# Agt (Angiotensinogen), Mus musculus [P11859]

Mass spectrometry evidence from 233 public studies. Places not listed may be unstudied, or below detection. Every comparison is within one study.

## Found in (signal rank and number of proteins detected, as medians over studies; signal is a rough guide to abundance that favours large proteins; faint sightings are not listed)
• cerebrospinal fluid; #18 of 900 (8 studies, middle half 14 to 22)
• ascites; #60 of 1500 (2 studies, 49 to 70)
• saliva; #100 of 2700 (1 study)
• blood plasma (Mus musculus with Candida albicans); #69 of 450 (1 study)
• blood plasma; #91 of 450 (20 studies, middle half 84 to 110)
• afferent mesenteric lymph; #87 of 330 (1 study)
• efferent mesenteric lymph; #98 of 350 (1 study)
• peritoneal fluid; #67 of 160 (1 study)
• blood serum; #100 of 350 (7 studies, 67 to 140)
• bronchoalveolar lavage fluid; #250 of 1900 (2 studies, 110 to 380)
• synovial fluid; #260 of 2000 (1 study)
• oral lavage; #86 of 200 (1 study)
• amniotic fluid; #140 of 530 (1 study)
• brain interstitial fluid; #140 of 510 (1 study)
• urine; #220 of 600 (4 studies, 24 to 380)
• subcutaneous white adipose tissue; #1200 of 6100 (3 studies, 940 to 1600)
• feces (microbial community with Mus musculus); #450 of 750 (1 study)
• kidney (Mus musculus with Mouse kidney parvovirus); #800 of 2100 (1 study)
• gonadal adipose tissue; #1500 of 6400 (1 study)
• gonadal white adipose tissue; #630 of 1000 (1 study)
• abscess interface (Mus musculus with Staphylococcus aureus); #950 of 2200 (1 study)
• epididymal white adipose tissue; #1500 of 5500 (4 studies, 850 to 3200)
• submandibular gland; #1500 of 3900 (1 study)
• visceral adipose tissue; #2000 of 6300 (2 studies, 1200 to 2800)
• neuroblastoma tumor; #2300 of 8200 (2 studies, 2100 to 2600)
• kidney cortex; #1100 of 1800 (1 study)
• midbrain; #1900 of 5100 (1 study)
• sublingual gland; #1800 of 3900 (1 study)
• left atrium; #2200 of 5500 (1 study)
• skin; #2200 of 5500 (2 studies, 1400 to 2900)
• adipose tissue; #2400 of 6500 (1 study)
• sciatic nerve; #2400 of 6400 (5 studies, 1600 to 3000)
• subcutaneous adipose tissue; #2300 of 6200 (2 studies, 1400 to 3300)
• kidney; #2300 of 5900 (12 studies, middle half 1900 to 3000)
• back skin; #1800 of 3600 (1 study)
• astrocytes; #2400 of 6200 (1 study)
• right atrium; #2300 of 5500 (1 study)
• soleus muscle; #2100 of 4500 (4 studies, 1100 to 3300)
• liver; #2300 of 5300 (62 studies, middle half 1900 to 2800)
• brown adipose tissue; #2400 of 6000 (5 studies, 1800 to 3800)
• primary hepatocytes; #2400 of 4900 (2 studies, 2200 to 2500)
• lung; #2700 of 6300 (11 studies, middle half 1900 to 3400)
• hypothalamus; #2700 of 6300 (6 studies, 1600 to 3800)
• heart; #2400 of 4700 (13 studies, middle half 2200 to 3200)
• skeletal muscle; #2100 of 3800 (6 studies, 1900 to 2600)
• ovary; #2900 of 6900 (2 studies, 2700 to 3000)
• hepatocytes; #2900 of 7100 (2 studies, 2800 to 3100)
• cortex; #2900 of 6700 (1 study)
• testis; #3000 of 7200 (5 studies, 1900 to 4900)
• bone marrow; #3100 of 7600 (2 studies, 2600 to 3600)
• pancreatic islets; #3300 of 8400 (3 studies, 2600 to 3500)
• spinal cord stem cell cultures; #3200 of 7700 (1 study)
• gastrocnemius muscle; #2600 of 4700 (2 studies, 2500 to 2600)
• embryo head; #3300 of 7400 (1 study)
• paw skin; #3400 of 6900 (2 studies, 3200 to 3600)
• reprogrammed hepatocytes; #2500 of 3800 (1 study)
• cerebellum; #3500 of 6900 (3 studies, 3300 to 4600)
• right ventricle; #3000 of 4900 (3 studies, 2700 to 3200)
• left ventricle; #3100 of 4900 (4 studies, 2400 to 3300)
• thalamus; #4300 of 8800 (1 study)
• kidney tubules; #3600 of 6100 (2 studies, 3300 to 3800)
• brain; #4100 of 7600 (8 studies, middle half 4000 to 4900)
• heart left ventricle; #3400 of 5100 (1 study)
• colon epithelial cells; #4200 of 7700 (1 study)
• mammary xenograft tumor (Homo sapiens with Mus musculus); #4300 of 8100 (1 study)
• stomach; #4400 of 8000 (2 studies, 4000 to 4700)
• pancreas; #4400 of 7900 (1 study)
• colon; #4500 of 8200 (4 studies, 2000 to 5600)
• diaphragm; #4000 of 6100 (1 study)
• spleen; #4700 of 8400 (4 studies, 4300 to 5200)
• cardiac outflow tract; #4100 of 6200 (1 study)
• hippocampus; #4300 of 6800 (3 studies, 1800 to 4600)
• striatum; #4300 of 6500 (4 studies, 2700 to 6100)
• large intestine; #4700 of 7300 (1 study)
• dorsal root ganglion; #5600 of 8800 (2 studies, 5000 to 6100)
• thoracic aorta; #5300 of 7900 (1 study)
• cerebral cortex; #5300 of 7700 (2 studies, 4700 to 6000)

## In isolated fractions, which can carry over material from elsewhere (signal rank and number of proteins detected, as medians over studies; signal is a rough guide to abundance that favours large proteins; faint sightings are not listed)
• reprogrammed hepatocytes, culture medium; #11 of 1700 (1 study)
• primary hepatocytes, culture medium; #97 of 2900 (1 study)
• blood serum, HDL; #53 of 610 (1 study)
• cerebrospinal fluid, depleted of abundant proteins; #38 of 220 (1 study)
• Tm1 cells, culture medium; #100 of 940 (1 study)
• blood serum, depleted of abundant proteins; #92 of 680 (2 studies, 78 to 110)
• blood serum, glycoprotein enrichment; #91 of 600 (1 study)
• Melan-a cells, culture medium; #180 of 850 (1 study)
• blood serum, VLDL; #250 of 960 (1 study)
• cancer-associated fibroblasts, culture medium; #580 of 3400 (1 study)

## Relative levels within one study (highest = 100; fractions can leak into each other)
• left atrium 100, right atrium 91, right ventricle 35, left ventricle 27
• cerebellum 100, hippocampus 56, cerebral cortex 36
• gonadal adipose tissue 100, subcutaneous white adipose tissue 93, liver 71, kidney 60, down to stomach 17
• sciatic nerve 100, paw skin 37, dorsal root ganglion 25, dorsal spinal cord 19

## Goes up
• day 15 vs day 13 — amniotic fluid of mouse fetuses — 1.6× (n=3)
• day 17 vs day 11 — amniotic fluid of mouse fetuses — 10× (n=3)
• Candida albicans infection vs naive, in wild-type mice — blood plasma of C57BL/6J wild-type mice — 2.4× (n=6)
• yeast infection (72 h) vs naive, in wild-type mice — blood plasma of 8-week-old C57BL/6J wild-type mice — 2.4× (n=6)
• adenine-induced chronic kidney disease vs control diet, both vehicle-treated — blood serum of adult male C57BL/6JCrl mice — 1.8× (n=5)
• adenine-induced chronic kidney disease vs control diet, both vehicle-treated — tibial bone marrow of adult male C57BL/6JCrl mice — 2.8× (n=5)
• Pex2 knockout vs control — brainstem of 10-day-old mice — 3.1× (n=5)
• Pex2 knockout vs control — cerebellum of 10-day-old mice — 1.7× (n=5)
• A30P alpha-synuclein transgenic vs wild type, at 18 months of age — cerebrospinal fluid of mice — 1.7× (n=6)
• 18 months vs 3 months of age, A30P transgenic — cerebrospinal fluid of mice — 2× (n=6)
• adenine-induced chronic kidney disease vs control diet, both vehicle-treated — tibial cortical bone of adult male C57BL/6JCrl mice with bone marrow removed — 1.9× (n=5)
• type 2 diabetes (DMSO vehicle) vs healthy control — hippocampus of adult mice — quantified only in diabetic DMSO (n=4)
• unilateral ureteral obstruction vs sham operation — kidney of adult mice — 2.1× (n=5)
• 30% caloric restriction vs ad libitum feeding, both with vehicle — kidney of adult male C57Bl6 mice — quantified only in restriction + vehicle (n=5)
• sepsis-associated acute kidney injury vs sepsis without kidney injury, both 24 h after LPS — kidney of adult male C57BL/6 mice — 1.6× (n=6)
• ischemia-reperfusion injury vs sham, both on control diet — kidney of male mice — 5.6× (n=3)
• ischemia-reperfusion injury vs sham, both on methionine-deprived diet — kidney of male mice — 3.9× (n=3)
• DEN-induced tumor vs saline-treated liver — mitochondria isolated from liver of adult C3H/HeJ mice — 3.4× (n=8)
• DEN-induced tumor vs nontumor tissue of DEN-treated mice — mitochondria isolated from liver of adult C3H/HeJ mice — 2.9× (n=9)
• long-acting glucagon analogue vs vehicle, chow diet — liver of mice — 1.9× (n=4)
• bleomycin-induced fibrosis at day 28 vs healthy day 0 — lung tissue of mice — 1.8× (n=4)
• bleomycin (21 days) vs PBS, in wild type — lung of adult C57BL/6J mice — 1.9× (n=3)
• cerulein-induced acute pancreatitis vs sham — pancreas of mice — 5× (n=6)
• treated vs untreated — proximal colon of mice — 1.5× (n=8)
• corneal abrasion (18 h) vs basal, in Pax6+/- mutant mice — tears of adult female mice — 3.6× (n=5)
• Mov10l1 conditional knockout vs littermate control — testes of adult mice — 1.9× (n=5)
• NHWD870 (4 mg/kg, 3 weeks) vs untreated — testis of six-week-old male C57 mice — 1.3× (n=3)
• proximal tubule megalin deletion vs Cre-negative control, before cardiac arrest and CPR — 24 h urine collections from adult LRP2(fl/fl);apoE-Cre mice — 27× (n=2)

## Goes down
• low-quality vs standard-quality feeder layer, medium at 6 h — conditioned medium of lethally irradiated mouse 3T3-J2 fibroblast feeder cells — 2.6× (n=3)
• obese vs lean mice, ultracentrifugation-isolated AdEVs — adipocyte-derived extracellular vesicles from epididymal white adipose tissue of male C57BL/6J mice, isolated by ultracentrifugation — quantified only in lean UC (n=4)
• 5 days after Trypanosoma brucei brucei infection vs before infection, in control Black mice — blood plasma of C57BL/6 (Black) mice — 3.3× (n=4)
• 5 days after Trypanosoma brucei brucei infection vs before infection, in haptoglobin-knockout mice — blood plasma of haptoglobin-knockout mice — 2.3× (n=4)
• 12 days after Trypanosoma brucei brucei infection vs before infection, in control Black mice — blood plasma of C57BL/6 (Black) mice — 2.1× (n=3)
• 4 weeks vs 1 week of age — brain of C57BL/6J mice — 1.7× (n=9)
• LPS (48 h) vs unchallenged, wild type mice — bronchoalveolar lavage fluid of mice — 1.7×
• 4 weeks vs 1 week of age — kidney of C57BL/6J mice — 2.8× (n=10)
• 4 weeks vs 1 week of age — liver of C57BL/6J mice — 3.1× (n=10)
• hepatocyte Tsc1 knockout with RagA GTP vs wild type — livers of adult female mice after 24 h fasting — 1.6× (n=4)
• Adh5 knockout vs wild type, both bleomycin-treated — lung of adult C57BL/6J mice — 1.8× (n=3)
• Tmed6 knockdown vs control — mouse MIN6 pancreatic beta-cells — 2× (n=4)
• BB94 vs DMSO — conditioned medium of cultured pancreatic cancer cells derived from KPCP mouse tumors — 1.7× (n=3)
• beta-cell Vps41 knockout vs floxed control — pancreatic islets of female mice — 2.6× (n=3)

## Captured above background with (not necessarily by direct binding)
• LysoTag (L+) lysosome IP vs control (L-) IP — lysosome immunoprecipitates from liver of adult mice — 64× (n=3)

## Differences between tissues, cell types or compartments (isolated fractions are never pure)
• kidney vs liver, ZT4 — Mus musculus nuclear extract — 2× higher (n=3)
• abscess vs cortex, 4 days post infection — Mus musculus — quantified only in Cortex 4 dpi (n=3)
• left atrium vs left ventricle — heart tissue of mice — 3.8× higher (n=3)
• right atrium vs right ventricle — heart tissue of mice — 2.6× higher (n=3)

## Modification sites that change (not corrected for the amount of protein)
• S49 phosphorylation (P11859): pilocarpine-induced status epilepticus vs mock treatment, both 24 h after, diazepam given to both — hippocampus of adult male C57BL/6N mice — 1.8× lower (n=4)